**PA1666 (Type VI secretion system lipoprotein TssJ), Pseudomonas aeruginosa**

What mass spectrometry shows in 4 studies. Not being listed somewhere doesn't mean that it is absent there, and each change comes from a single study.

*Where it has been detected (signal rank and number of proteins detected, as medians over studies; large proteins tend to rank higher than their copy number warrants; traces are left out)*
cultured cells | no. 1600 of 3800 (2 studies, 1200 to 2000)
cultured cells (Pseudomonas aeruginosa with Pseudomonas phage WCHPA-P1) | no. 2300 of 3400 (1 study)

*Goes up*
Pseudomonas aeruginosa clinical isolate LESB58 grown in cation-adjusted Mueller-Hinton broth; carbenicillin (4 h) vs untreated 4 h control: 2-fold (n=4)